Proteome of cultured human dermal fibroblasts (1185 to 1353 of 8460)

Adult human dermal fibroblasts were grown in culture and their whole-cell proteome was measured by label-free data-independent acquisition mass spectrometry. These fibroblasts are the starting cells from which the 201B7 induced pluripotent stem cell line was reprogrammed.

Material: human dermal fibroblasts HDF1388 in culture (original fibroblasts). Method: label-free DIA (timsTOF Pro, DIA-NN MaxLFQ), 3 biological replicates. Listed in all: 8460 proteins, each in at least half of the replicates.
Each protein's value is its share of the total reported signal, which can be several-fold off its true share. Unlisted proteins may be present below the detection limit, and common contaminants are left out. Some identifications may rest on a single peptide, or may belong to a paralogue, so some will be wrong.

Nuclear protein localization protein 4 homolog (NPLOC4) [Q8TAT6]: 0.018%; Protein phosphatase methylesterase 1 (PPME1) [Q9Y570]: 0.018%; Cytoplasmic FMR1-interacting protein 1 (CYFIP1) [Q7L576]: 0.018%; Uroporphyrinogen decarboxylase (UROD) [P06132]: 0.018%; Deoxyuridine 5'-triphosphate nucleotidohydrolase, mitochondrial (DUT) [P33316]: 0.018%; ATP synthase peripheral stalk subunit F6, mitochondrial (ATP5PF) [P18859]: 0.018%; Protein mono-ADP-ribosyltransferase PARP4 (PARP4) [Q9UKK3]: 0.018%; Thymidine phosphorylase (TYMP) [P19971]: 0.018%; Alpha-L-iduronidase (IDUA) [P35475]: 0.018%; NADH dehydrogenase [ubiquinone] 1 alpha subcomplex subunit 9, mitochondrial (NDUFA9) [Q16795]: 0.018%; Heterogeneous nuclear ribonucleoprotein A/B (HNRNPAB) [Q99729]: 0.018%; Small COPII coat GTPase SAR1A (SAR1A) [Q9NR31]: 0.018%; Dipeptidyl peptidase 2 (DPP7) [Q9UHL4]: 0.018%; Desmoplakin (DSP) [P15924]: 0.017%; SUN domain-containing protein 2 (SUN2) [Q9UH99]: 0.017%; Lon protease homolog, mitochondrial (LONP1) [P36776]: 0.017%; Neuropilin-1 (NRP1) [O14786]: 0.017%; Histone deacetylase complex subunit SAP18 (SAP18) [O00422]: 0.017%; Poly [ADP-ribose] polymerase 1 (PARP1) [P09874]: 0.017%; Sequestosome-1 (SQSTM1) [Q13501]: 0.017%; UBX domain-containing protein 4 (UBXN4) [Q92575]: 0.017%; Histone H1.0 (H1-0) [P07305]: 0.017%; WASH complex subunit 5 (WASHC5) [Q12768]: 0.017%; Vesicle-associated membrane protein-associated protein B/C (VAPB) [O95292]: 0.017%; Deoxyribose-phosphate aldolase (DERA) [Q9Y315]: 0.017%; 5-oxoprolinase (OPLAH) [O14841]: 0.017%; Eukaryotic translation initiation factor 3 subunit H (EIF3H) [O15372]: 0.017%; Beta-1-syntrophin (SNTB1) [Q13884]: 0.017%; Thymidylate kinase (DTYMK) [P23919]: 0.017%; Importin subunit alpha-4 (KPNA3) [O00505]: 0.017%.
Adipocyte plasma membrane-associated protein (APMAP) [Q9HDC9]: 0.017%; Tubulin-specific chaperone C (TBCC) [Q15814]: 0.017%; Probable cytosolic iron-sulfur protein assembly protein CIAO1 (CIAO1) [O76071]: 0.017%; Leukotriene A-4 hydrolase (LTA4H) [P09960]: 0.017%; Cytochrome b-c1 complex subunit 6, mitochondrial (UQCRH) [P07919]: 0.017%; Lanosterol synthase (LSS) [P48449]: 0.017%; Epidermal growth factor receptor kinase substrate 8-like protein 2 (EPS8L2) [Q9H6S3]: 0.017%; DnaJ homolog subfamily B member 11 (DNAJB11) [Q9UBS4]: 0.017%; V-type proton ATPase 116 kDa subunit a 3 (TCIRG1) [Q13488]: 0.017%; Prefoldin subunit 6 (PFDN6) [O15212]: 0.017%; Glutathione reductase, mitochondrial (GSR) [P00390]: 0.017%; Splicing factor 1 (SF1) [Q15637]: 0.017%; Cytoskeleton-associated protein 5 (CKAP5) [Q14008]: 0.017%; Unconventional myosin-Ie (MYO1E) [Q12965]: 0.017%; eIF5-mimic protein 1 (BZW2) [Q9Y6E2]: 0.017%; Transmembrane protein 106B (TMEM106B) [Q9NUM4]: 0.017%; Very-long-chain (3R)-3-hydroxyacyl-CoA dehydratase 3 (HACD3) [Q9P035]: 0.017%; Y-box-binding protein 3 (YBX3) [P16989]: 0.017%; Neutral alpha-glucosidase AB (GANAB) [Q14697]: 0.017%; Peptidyl-prolyl cis-trans isomerase FKBP3 (FKBP3) [Q00688]: 0.017%; Mini-chromosome maintenance complex-binding protein (MCMBP) [Q9BTE3]: 0.017%; Eukaryotic translation initiation factor 3 subunit D (EIF3D) [O15371]: 0.017%; V-type proton ATPase 116 kDa subunit a 1 (ATP6V0A1) [Q93050]: 0.017%; Argininosuccinate lyase (ASL) [P04424]: 0.017%; Tubulin-folding cofactor B (TBCB) [Q99426]: 0.017%; Palmitoyl-protein thioesterase 1 (PPT1) [P50897]: 0.017%; Ribosome-binding protein 1 (RRBP1) [Q9P2E9]: 0.017%; Galactokinase (GALK1) [P51570]: 0.017%; Mammalian ependymin-related protein 1 (EPDR1) [Q9UM22]: 0.017%; Syntaxin-4 (STX4) [Q12846]: 0.017%.
Cytosolic acyl coenzyme A thioester hydrolase (ACOT7) [O00154]: 0.017%; Saccharopine dehydrogenase-like oxidoreductase (SCCPDH) [Q8NBX0]: 0.017%; U6 snRNA-associated Sm-like protein LSm8 (LSM8) [O95777]: 0.017%; Dehydrogenase/reductase SDR family member 6 (BDH2) [Q9BUT1]: 0.017%; NADH dehydrogenase [ubiquinone] 1 alpha subcomplex subunit 11 (NDUFA11) [Q86Y39]: 0.017%; COX assembly mitochondrial protein homolog (CMC1) [Q7Z7K0]: 0.017%; Heterogeneous nuclear ribonucleoprotein H (HNRNPH1) [P31943]: 0.017%; 5'-AMP-activated protein kinase catalytic subunit alpha-1 (PRKAA1) [Q13131]: 0.017%; Sorting nexin-2 (SNX2) [O60749]: 0.017%; SRA stem-loop-interacting RNA-binding protein, mitochondrial (SLIRP) [Q9GZT3]: 0.017%; Adaptin ear-binding coat-associated protein 2 (NECAP2) [Q9NVZ3]: 0.017%; FAS-associated factor 2 (FAF2) [Q96CS3]: 0.017%; NADPH--cytochrome P450 reductase (POR) [P16435]: 0.017%; Protein NDRG1 (NDRG1) [Q92597]: 0.017%; Alpha-2-macroglobulin receptor-associated protein (LRPAP1) [P30533]: 0.017%; BRO1 domain-containing protein BROX (BROX) [Q5VW32]: 0.017%; Developmentally-regulated GTP-binding protein 1 (DRG1) [Q9Y295]: 0.017%; ATP-binding cassette sub-family F member 2 (ABCF2) [Q9UG63]: 0.017%; Myelin protein zero-like protein 1 (MPZL1) [O95297]: 0.017%; Insulin-degrading enzyme (IDE) [P14735]: 0.017%; SH3 and PX domain-containing protein 2B (SH3PXD2B) [A1X283]: 0.017%; Ubiquitin-like protein ISG15 (ISG15) [P05161]: 0.017%; NADH dehydrogenase [ubiquinone] iron-sulfur protein 2, mitochondrial (NDUFS2) [O75306]: 0.017%; Autophagy protein 5 (ATG5) [Q9H1Y0]: 0.017%; RNA-binding protein with multiple splicing (RBPMS) [Q93062]: 0.017%; Plasminogen activator inhibitor 2 (SERPINB2) [P05120]: 0.017%; Argininosuccinate synthase (ASS1) [P00966]: 0.017%; NADP-dependent malic enzyme (ME1) [P48163]: 0.017%; Probable E3 ubiquitin-protein ligase HERC4 (HERC4) [Q5GLZ8]: 0.016%; Cytoplasmic dynein 1 light intermediate chain 1 (DYNC1LI1) [Q9Y6G9]: 0.016%.
NPC intracellular cholesterol transporter 2 (NPC2) [P61916]: 0.016%; Ras-related protein Rab-1A (RAB1A) [P62820]: 0.016%; Adenosine 5'-monophosphoramidase HINT1 (HINT1) [P49773]: 0.016%; Zinc finger protein 40 (HIVEP1) [P15822]: 0.016%; Ferritin heavy chain (FTH1) [P02794]: 0.016%; Sorting and assembly machinery component 50 homolog (SAMM50) [Q9Y512]: 0.016%; NADH dehydrogenase [ubiquinone] 1 alpha subcomplex subunit 2 (NDUFA2) [O43678]: 0.016%; BAG family molecular chaperone regulator 3 (BAG3) [O95817]: 0.016%; Apolipoprotein L2 (APOL2) [Q9BQE5]: 0.016%; NADH-cytochrome b5 reductase 1 (CYB5R1) [Q9UHQ9]: 0.016%; TRIO and F-actin-binding protein (TRIOBP) [Q9H2D6]: 0.016%; Costars family protein ABRACL (ABRACL) [Q9P1F3]: 0.016%; AP-1 complex subunit gamma-1 (AP1G1) [O43747]: 0.016%; Inositol monophosphatase 1 (IMPA1) [P29218]: 0.016%; Liprin-beta-1 (PPFIBP1) [Q86W92]: 0.016%; Deoxyribonuclease-2-alpha (DNASE2) [O00115]: 0.016%; Aspartyl aminopeptidase (DNPEP) [Q9ULA0]: 0.016%; DAZ-associated protein 1 (DAZAP1) [Q96EP5]: 0.016%; Superkiller complex protein 8 (SKIC8) [Q9GZS3]: 0.016%; Adipogenesis regulatory factor (ADIRF) [Q15847]: 0.016%; Crk-like protein (CRKL) [P46109]: 0.016%; Ankyrin-2 (ANK2) [Q01484]: 0.016%; EH domain-containing protein 3 (EHD3) [Q9NZN3]: 0.016%; Eukaryotic translation initiation factor 2 subunit 1 (EIF2S1) [P05198]: 0.016%; ADP-ribosylation factor GTPase-activating protein 1 (ARFGAP1) [Q8N6T3]: 0.016%; Lysyl oxidase homolog 1 (LOXL1) [Q08397]: 0.016%; Adenosine deaminase (ADA) [P00813]: 0.016%; Syntaxin-binding protein 3 (STXBP3) [O00186]: 0.016%; Tyrosine-protein phosphatase non-receptor type 11 (PTPN11) [Q06124]: 0.016%; Synaptosomal-associated protein 23 (SNAP23) [O00161]: 0.016%.
U6 snRNA-associated Sm-like protein LSm7 (LSM7) [Q9UK45]: 0.016%; Ubiquilin-4 (UBQLN4) [Q9NRR5]: 0.016%; Axin interactor, dorsalization-associated protein (AIDA) [Q96BJ3]: 0.016%; E3 ubiquitin/ISG15 ligase TRIM25 (TRIM25) [Q14258]: 0.016%; Mannose-1-phosphate guanylyltransferase regulatory subunit alpha (GMPPA) [Q96IJ6]: 0.016%; Serine/threonine-protein kinase PAK 2 (PAK2) [Q13177]: 0.016%; Prolyl 3-hydroxylase 3 (P3H3) [Q8IVL6]: 0.016%; Uridine 5'-monophosphate synthase (UMPS) [P11172]: 0.016%; Charged multivesicular body protein 2a (CHMP2A) [O43633]: 0.016%; Serine/threonine-protein phosphatase 2A 55 kDa regulatory subunit B alpha isoform (PPP2R2A) [P63151]: 0.016%; Signal peptidase complex subunit 3 (SPCS3) [P61009]: 0.016%; S-phase kinase-associated protein 1 (SKP1) [P63208]: 0.016%; ATP-dependent 6-phosphofructokinase, muscle type (PFKM) [P08237]: 0.016%; Complement C3 (C3) [P01024]: 0.016%; Hydroxysteroid dehydrogenase-like protein 2 (HSDL2) [Q6YN16]: 0.016%; Extracellular superoxide dismutase [Cu-Zn] (SOD3) [P08294]: 0.016%; Signal transducer and activator of transcription 6 (STAT6) [P42226]: 0.016%; Ras-related protein Rab-9A (RAB9A) [P51151]: 0.016%; FERM, ARHGEF and pleckstrin domain-containing protein 1 (FARP1) [Q9Y4F1]: 0.016%; Phosphoenolpyruvate carboxykinase [GTP], mitochondrial (PCK2) [Q16822]: 0.016%; Protein canopy homolog 2 (CNPY2) [Q9Y2B0]: 0.016%; Spermatid perinuclear RNA-binding protein (STRBP) [Q96SI9]: 0.016%; Cytoplasmic dynein 1 light intermediate chain 2 (DYNC1LI2) [O43237]: 0.016%; Interferon-induced, double-stranded RNA-activated protein kinase (EIF2AK2) [P19525]: 0.016%; Translation initiation factor eIF2B subunit beta (EIF2B2) [P49770]: 0.016%; H/ACA ribonucleoprotein complex subunit 1 (GAR1) [Q9NY12]: 0.016%; HEAT repeat-containing protein 5A (HEATR5A) [Q86XA9]: 0.016%; Gap junction alpha-1 protein (GJA1) [P17302]: 0.016%; Jupiter microtubule associated homolog 1 (JPT1) [Q9UK76]: 0.016%; Succinate--CoA ligase [GDP-forming] subunit beta, mitochondrial (SUCLG2) [Q96I99]: 0.016%.
Aldehyde dehydrogenase, mitochondrial (ALDH2) [P05091]: 0.016%; Importin subunit alpha-1 (KPNA2) [P52292]: 0.016%; Delta-sarcoglycan (SGCD) [Q92629]: 0.016%; Rabankyrin-5 (ANKFY1) [Q9P2R3]: 0.016%; Trans-Golgi network integral membrane protein 2 (TGOLN2) [O43493]: 0.016%; Caprin-1 (CAPRIN1) [Q14444]: 0.016%; Calpastatin (CAST) [P20810]: 0.016%; Acetyl-CoA acetyltransferase, cytosolic (ACAT2) [Q9BWD1]: 0.015%; Superkiller complex protein 3 (SKIC3) [Q6PGP7]: 0.015%; Actin-related protein 10 (ACTR10) [Q9NZ32]: 0.015%; Ras-related protein Ral-A (RALA) [P11233]: 0.015%; Microfibrillar-associated protein 2 (MFAP2) [P55001]: 0.015%; Regulator of microtubule dynamics protein 3 (RMDN3) [Q96TC7]: 0.015%; E3 ubiquitin-protein ligase HECTD1 (HECTD1) [Q9ULT8]: 0.015%; Phosphopentomutase (PGM2) [Q96G03]: 0.015%; Acireductone dioxygenase (ADI1) [Q9BV57]: 0.015%; Charged multivesicular body protein 5 (CHMP5) [Q9NZZ3]: 0.015%; Eukaryotic translation initiation factor 3 subunit K (EIF3K) [Q9UBQ5]: 0.015%; Aminoacylase-1 (ACY1) [Q03154]: 0.015%.